# NADH dehydrogenase [ubiquinone] flavoprotein 2, mitochondrial (NDUFV2) in Homo sapiens (entries 1 to 258 of 1035)

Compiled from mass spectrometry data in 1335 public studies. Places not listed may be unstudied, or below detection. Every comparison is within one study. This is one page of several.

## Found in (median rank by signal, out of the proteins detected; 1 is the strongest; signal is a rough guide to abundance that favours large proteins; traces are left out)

* motor cortex — rank 49 of 3000 (1 study)
* interventricular septum — rank 160 of 5400 (1 study)
* sensorimotor cortex — rank 130 of 3200 (1 study)
* right atrial appendage — rank 140 of 3900 (1 study)
* occipital artery — rank 160 of 4200 (1 study)
* middle temporal gyrus — rank 160 of 3200 (1 study)
* left ventricle — rank 210 of 5000 (5 studies, 79 to 270)
* myocardium — rank 160 of 2800 (1 study)
* temporal artery — rank 210 of 4200 (1 study)
* heart left ventricle — rank 180 of 3100 (5 studies, 48 to 280)
* skin tumor — rank 270 of 6500 (1 study)
* right ventricle myocardium — rank 170 of 2600 (1 study)
* left ventricle myocardium — rank 200 of 2700 (3 studies, 140 to 230)
* soleus muscle — rank 270 of 4700 (2 studies, 160 to 390)
* right atrium — rank 300 of 5200 (2 studies, 280 to 310)
* substantia nigra — rank 290 of 4800 (3 studies, 170 to 530)
* heart — rank 210 of 2400 (6 studies, 33 to 410)
* dentate gyrus — rank 300 of 4900 (1 study)
* cardiac microtissue — rank 250 of 3300 (1 study)
* LP-1 cells — rank 410 of 8100 (1 study)
* NCI-H660 cells — rank 450 of 9500 (1 study)
* left atrium — rank 340 of 5300 (1 study)
* Purkinje cells — rank 290 of 3400 (1 study)
* OPM-2 cells — rank 460 of 8100 (1 study)
* cardiac organoids — rank 370 of 5200 (2 studies, 200 to 540)
* HSC-6 cells — rank 300 of 3200 (1 study)
* parietal cortex — rank 340 of 3700 (1 study)
* pheochromocytoma cells — rank 350 of 3600 (1 study)
* occipital cortex — rank 360 of 3800 (1 study)
* colon goblet cells — rank 480 of 6800 (1 study)
* differentiated neural progenitor cells — rank 460 of 5900 (1 study)
* left atrial appendage — rank 280 of 2200 (1 study)
* kidney tubulointerstitium — rank 520 of 6800 (1 study)
* skeletal muscle fibers — rank 290 of 2200 (7 studies, 220 to 760)
* entorhinal cortex — rank 440 of 4800 (1 study)
* cholangiocytes — rank 560 of 7500 (1 study)
* jejunal enterocytes — rank 510 of 6200 (1 study)
* cerebral cortex — rank 480 of 5500 (5 studies, 210 to 700)
* skeletal muscle — rank 300 of 2100 (17 studies, middle half 260 to 390)
* MEG-01 cells — rank 580 of 7300 (2 studies, 530 to 640)
* hippocampal graft (Homo sapiens with Mus musculus) — rank 610 of 7600 (1 study)
* prefrontal cortex — rank 500 of 5000 (2 studies, 400 to 600)
* temporal lobe — rank 440 of 3800 (1 study)
* hippocampus — rank 460 of 4100 (4 studies, 410 to 660)
* mobilized peripheral blood CD34+ cells — rank 650 of 8300 (1 study)
* H441 cells — rank 640 of 7600 (3 studies, 250 to 1400)
* type 1 skeletal muscle fibers — rank 320 of 1900 (1 study)
* aortic smooth muscle cells — rank 540 of 5300 (1 study)
* CD8+ CAR-T cells — rank 600 of 6400 (1 study)
* prostate cancer cells — rank 510 of 4500 (4 studies, 210 to 1800)
* kidney — rank 420 of 3000 (9 studies, middle half 380 to 480)
* leukemic stem/progenitor cells — rank 690 of 7800 (1 study)
* brain — rank 540 of 4700 (5 studies, 330 to 1100)
* amygdala — rank 330 of 1700 (1 study)
* bile duct — rank 540 of 4600 (1 study)
* KM12 cells — rank 660 of 6700 (1 study)
* Merkel cell carcinoma xenograft tumor (Homo sapiens with Mus musculus) — rank 840 of 11000 (1 study)
* lung endothelial cells — rank 770 of 8500 (1 study)
* HEK293 Flp-In cells — rank 760 of 8400 (1 study)
* cerebellum — rank 510 of 3700 (5 studies, 300 to 1100)
* HMC3 cells — rank 750 of 8100 (2 studies, 520 to 980)
* frontal cortex — rank 500 of 3500 (6 studies, 400 to 900)
* exocrine pancreas — rank 650 of 5800 (2 studies, 520 to 780)
* kidney endothelial cells — rank 780 of 8500 (1 study)
* kidney tubules — rank 610 of 5000 (1 study)
* brain endothelial cells — rank 810 of 8500 (1 study)
* LNCaP cells — rank 690 of 6000 (7 studies, 280 to 2400)
* CA1 region of hippocampus — rank 660 of 5300 (1 study)
* type 2 skeletal muscle fibers — rank 400 of 1900 (1 study)
* jejunal mucosa — rank 730 of 6400 (1 study)
* NB1 cells — rank 860 of 8300 (2 studies, 750 to 960)
* cardiac endothelial cells — rank 860 of 8400 (1 study)
* SCC-25 cells — rank 550 of 3300 (1 study)
* SEM cells — rank 870 of 8100 (1 study)
* temporal cortex — rank 670 of 4800 (2 studies, 330 to 1000)
* A375R cells — rank 730 of 5600 (1 study)
* DU145 cells — rank 770 of 6200 (2 studies, 550 to 1000)
* mammary xenograft tumor (Homo sapiens with Mus musculus) — rank 890 of 8100 (1 study)
* premotor cortex — rank 600 of 3700 (1 study)
* iPSC-derived dopaminergic neurons — rank 930 of 8800 (1 study)
* kidney cortex — rank 680 of 4600 (2 studies, 440 to 920)
* adipocytes — rank 610 of 3700 (2 studies, 600 to 630)
* RPMI-8226 cells — rank 700 of 4900 (3 studies, 610 to 1200)
* adrenal gland — rank 800 of 6300 (3 studies, 390 to 820)
* transplanted colon organoids — rank 690 of 4700 (1 study)
* A2780 cells — rank 800 of 6100 (4 studies, 680 to 1100)
* liver endothelial cells — rank 940 of 8400 (1 study)
* N/TERT-1 keratinocytes — rank 850 of 6900 (1 study)
* melanoma — rank 800 of 6100 (2 studies, 400 to 1200)
* iPSC-derived cardiomyocytes — rank 700 of 4600 (8 studies, middle half 610 to 880)
* craniopharyngioma — rank 630 of 3600 (1 study)
* myotubes — rank 630 of 3700 (2 studies, 420 to 840)
* brainstem — rank 660 of 4000 (1 study)
* AMO-1 cells — rank 670 of 3900 (2 studies, 460 to 870)
* lung adenocarcinoma cells — rank 900 of 7100 (2 studies, 480 to 1300)
* rectal cancer — rank 680 of 4000 (1 study)
* NCI-H23 cells — rank 800 of 5400 (2 studies, 590 to 1000)
* intestinal organoid monolayers (Homo sapiens with microbial community) — rank 860 of 6300 (1 study)
* KCNR cells — rank 1000 of 8700 (1 study)
* pancreatic neuroendocrine neoplasm — rank 920 of 7000 (1 study)
* duodenum — rank 410 of 1300 (2 studies, 360 to 450)
* HCT-15 cells — rank 860 of 5900 (2 studies, 190 to 1500)
* white matter — rank 580 of 2600 (5 studies, 490 to 700)
* BT-474 cells — rank 890 of 6100 (3 studies, 780 to 2800)
* SU.86.86 cells — rank 1000 of 7900 (1 study)
* CD4+ T cells — rank 830 of 5200 (4 studies, 290 to 1400)
* platelets — rank 690 of 3500 (3 studies, 640 to 1900)
* teratoma — rank 680 of 3400 (1 study)
* BT12 cells — rank 570 of 2400 (1 study)
* thyroid gland — rank 740 of 4000 (3 studies, 630 to 1200)
* AC16 cells — rank 960 of 6500 (2 studies, 640 to 1300)
* retina — rank 760 of 4100 (2 studies, 430 to 1100)
* MAST109 cells — rank 1100 of 8700 (1 study)
* HUVEC — rank 950 of 6300 (6 studies, 620 to 1900)
* primary hepatocytes — rank 840 of 4900 (3 studies, 630 to 970)
* HMy2.C1R cells — rank 1100 of 7700 (1 study)
* HD-MB03 cells — rank 800 of 4300 (2 studies, 480 to 1100)
* retinal pigment epithelium — rank 1000 of 7100 (1 study)
* OVSAHO cells — rank 860 of 5000 (1 study)
* colon cancer cells — rank 970 of 6100 (1 study)
* SK-BR-3 cells — rank 920 of 5600 (3 studies, 500 to 990)
* medulla oblongata — rank 680 of 2900 (1 study)
* blood outgrowth endothelial cells — rank 1200 of 8300 (1 study)
* LUHMES cells — rank 870 of 4700 (2 studies, 680 to 1100)
* MV4-11 cells — rank 1000 of 6300 (6 studies, 580 to 1900)
* Mast97 cells — rank 1200 of 8700 (1 study)
* TT cells — rank 1200 of 8100 (1 study)
* iPSC-derived cardiomyocyte differentiation culture — rank 850 of 4400 (1 study)
* astrocytes (Homo sapiens with Human immunodeficiency virus 1 with Severe acute respiratory syndrome coronavirus 2) — rank 960 of 5600 (1 study)
* Ewing sarcoma xenograft tumors (Homo sapiens with Mus musculus) — rank 960 of 5600 (1 study)
* JHOC-5 cells — rank 1100 of 6900 (2 studies, 810 to 1300)
* IGROV1 cells — rank 940 of 5200 (1 study)
* adrenal medulla — rank 640 of 2400 (1 study)
* CaOV3 cells — rank 930 of 5000 (1 study)
* colon mucosa — rank 800 of 3700 (4 studies, 570 to 1200)
* prostate cancer organoids — rank 1100 of 7100 (1 study)
* MCF10A cells — rank 990 of 5600 (9 studies, middle half 930 to 1300)
* CuFi-5 cells — rank 800 of 3700 (1 study)
* astrocytes (Homo sapiens with Severe acute respiratory syndrome coronavirus 2) — rank 990 of 5600 (1 study)
* dermal microvascular endothelial cells — rank 1100 of 6700 (2 studies, 940 to 1200)
* BE(2)-C cells — rank 980 of 5400 (2 studies, 780 to 1200)
* trigeminal ganglion — rank 640 of 2300 (1 study)
* U-87 MG cells — rank 1200 of 7400 (3 studies, 450 to 1900)
* ABC-1 cells — rank 780 of 3300 (1 study)
* OV231 cells — rank 1100 of 7200 (1 study)
* pelvis bone marrow — rank 1000 of 5500 (1 study)
* ES-2 cells — rank 940 of 4800 (1 study)
* NIH:OVCAR-3 cells — rank 950 of 4900 (1 study)
* low-grade serous ovarian carcinoma cell lines — rank 1000 of 5500 (1 study)
* decidua — rank 590 of 1900 (1 study)
* AML cells — rank 1000 of 5800 (4 studies, 340 to 1900)
* HepAD38 cells — rank 910 of 4400 (1 study)
* SK-N-BE(2) cells — rank 1100 of 6600 (2 studies, 1100 to 1200)
* iPSC-derived retinal pigment epithelium — rank 1200 of 7600 (1 study)
* colon — rank 910 of 4300 (8 studies, middle half 820 to 1300)
* memory T cells — rank 1000 of 5500 (1 study)
* T-REx-293 cells — rank 1200 of 7100 (2 studies, 480 to 1900)
* Huh7 cells — rank 1200 of 7200 (11 studies, middle half 850 to 1700)
* colorectal adenoma — rank 1000 of 5200 (2 studies, 710 to 1300)
* proximal tubular epithelial cells — rank 1100 of 6400 (1 study)
* H460 cells — rank 970 of 4800 (2 studies, 790 to 1100)
* BeWo b30 cells — rank 890 of 4000 (1 study)
* anterior lens capsule — rank 1000 of 5500 (1 study)
* inner foreskin — rank 340 of 580 (1 study)
* induced hepatocytes — rank 1100 of 5900 (1 study)
* terminal ileum — rank 550 of 1500 (1 study)
* skull bone marrow — rank 940 of 4300 (1 study)
* bone marrow plasma cells — rank 1000 of 4900 (2 studies, 520 to 1500)
* breast — rank 930 of 4200 (4 studies, 720 to 2000)
* KYSE-270 cells — rank 1300 of 8300 (1 study)
* BEAS-2B cells — rank 720 of 2500 (3 studies, 660 to 1500)
* PC-3 cells — rank 1200 of 6400 (9 studies, middle half 740 to 2000)
* neural retina — rank 410 of 810 (1 study)
* liver metastasis — rank 1200 of 7000 (1 study)
* Flp-In 293 cells — rank 1300 of 7700 (1 study)
* Ewing sarcoma cells — rank 1200 of 7300 (1 study)
* dental pulp stem cells — rank 960 of 4400 (1 study)
* SW1990 cells — rank 1200 of 7000 (1 study)
* differentiated neurons — rank 830 of 3200 (1 study)
* Calu-3 cells — rank 1300 of 7400 (2 studies, 530 to 2000)
* tonsil — rank 880 of 3600 (2 studies, 820 to 930)
* medulloblastoma — rank 1300 of 7700 (2 studies, 1200 to 1400)
* HEK293T cells (Homo sapiens with Severe acute respiratory syndrome coronavirus 2) — rank 1100 of 5200 (1 study)
* peripheral blood leukocytes — rank 940 of 4100 (1 study)
* microglia — rank 1300 of 7200 (1 study)
* germinal vesicle oocytes — rank 1200 of 6000 (1 study)
* brain parenchyma — rank 360 of 570 (1 study)
* EA.hy926 cells — rank 1300 of 7900 (2 studies, 1000 to 1600)
* brown adipocytes — rank 830 of 3100 (1 study)
* liver — rank 1000 of 4700 (21 studies, middle half 720 to 1300)
* fibroblasts (Homo sapiens with Human betaherpesvirus 5) — rank 1300 of 6900 (1 study)
* HCA2 fibroblasts — rank 670 of 2000 (1 study)
* H1299 cells — rank 1300 of 7300 (3 studies, 350 to 2800)
* MOLM-13 cells — rank 1100 of 4800 (4 studies, 830 to 1600)
* patient-derived tumoroids — rank 1200 of 6600 (1 study)
* hCMEC/D3 cells — rank 1100 of 5500 (2 studies, 700 to 1600)
* HFFF-TERT fibroblasts (Homo sapiens with Human betaherpesvirus 5) — rank 1300 of 7000 (2 studies, 1200 to 1400)
* ileum — rank 920 of 3500 (1 study)
* EGI-1 cells — rank 1200 of 5800 (1 study)
* D283 Med cells — rank 1500 of 9600 (1 study)
* OVCAR-3 cells — rank 1300 of 7300 (3 studies, 860 to 1600)
* iPSC-derived microglia — rank 1300 of 6500 (3 studies, 980 to 1800)
* iPSC-derived endothelial cells — rank 1300 of 6700 (1 study)
* diffuse intrinsic pontine glioma cells — rank 900 of 3300 (1 study)
* pluripotent stem cells — rank 1200 of 5600 (1 study)
* MEL202 R625G-DEG cells — rank 1400 of 7900 (1 study)
* PSN1 cells — rank 1500 of 8900 (1 study)
* SNU-C5 cells — rank 1400 of 8000 (1 study)
* breast tumor — rank 1000 of 4400 (6 studies, 260 to 2000)
* SNU-C5 cells (Homo sapiens with Escherichia coli) — rank 1500 of 9100 (1 study)
* HL-60 cells — rank 1200 of 5400 (5 studies, 720 to 2100)
* chronic lymphocytic leukemia cells — rank 980 of 3800 (3 studies, 170 to 1800)
* HAP1 cells — rank 1300 of 7000 (11 studies, middle half 1100 to 1700)
* HT-29 cells — rank 1400 of 7100 (6 studies, 760 to 3300)
* HPAC cells — rank 1300 of 6100 (1 study)
* QH cells — rank 950 of 3500 (1 study)
* medulloblastoma tumor — rank 1500 of 8300 (1 study)
* VL-17A cells — rank 1300 of 6100 (1 study)
* naive T cells — rank 1200 of 5400 (1 study)
* epithelial cells — rank 870 of 2900 (1 study)
* bronchial epithelial cells — rank 990 of 3700 (1 study)
* 1BR3-hTERT cells — rank 1400 of 7400 (1 study)
* proximal colon — rank 650 of 1600 (1 study)
* epidermis of skin equivalent — rank 1000 of 3700 (1 study)
* hTERT RPE-1 cells — rank 1400 of 7100 (3 studies, 1000 to 1800)
* valve interstitial cells — rank 1400 of 7600 (1 study)
* acute myeloid leukemia cells — rank 1100 of 4300 (1 study)
* CD4+CCR6+ T cells — rank 1200 of 5000 (1 study)
* induced neurons — rank 1300 of 5900 (5 studies, 560 to 2200)
* MM.1S cells — rank 1300 of 5600 (8 studies, middle half 580 to 2100)
* T-ALL cells — rank 1400 of 7500 (1 study)
* MCF7 and T47D cells — rank 1400 of 7400 (1 study)
* tubulointerstitium — rank 600 of 1300 (1 study)
* DKFZ-BT66 cells — rank 1300 of 5700 (1 study)
* tumor — rank 1300 of 6200 (1 study)
* outer foreskin — rank 410 of 600 (1 study)
* HepG2 cells — rank 1300 of 5800 (21 studies, middle half 840 to 2300)
* KMS-34 cells — rank 1200 of 4700 (1 study)
* endothelial colony forming cells — rank 1500 of 8300 (1 study)
* HaCaT cells — rank 1200 of 4900 (6 studies, 280 to 2400)
* bone marrow mesenchymal stromal cells — rank 1200 of 4800 (2 studies, 570 to 1800)
* jejunal enteroids — rank 1400 of 6700 (1 study)
* MelJuSo cells — rank 1200 of 5000 (2 studies, 610 to 1800)
* subcutaneous adipose tissue — rank 950 of 3100 (4 studies, 750 to 1500)
* choroid plexus organoids — rank 1400 of 6300 (1 study)
* H4 cells — rank 1200 of 5100 (1 study)
* PEO1 cells — rank 1400 of 6300 (1 study)
* esophageal epithelium — rank 860 of 2500 (1 study)
* dorsolateral prefrontal cortex — rank 920 of 2800 (1 study)
* small intestine epithelium — rank 510 of 890 (1 study)
* iPSC-derived neural cells — rank 1600 of 8300 (1 study)
* skin — rank 1000 of 3400 (9 studies, middle half 930 to 1100)
* neurons — rank 1300 of 5800 (1 study)
* RD cells — rank 1500 of 7700 (2 studies, 1100 to 1900)
* gingival crevicular fluid (Homo sapiens with microbial community) — rank 860 of 2500 (1 study)
* WM239A cells — rank 1500 of 7200 (1 study)
* RC-K8 cells — rank 1600 of 7800 (1 study)
* LS180 cells — rank 1800 of 11000 (1 study)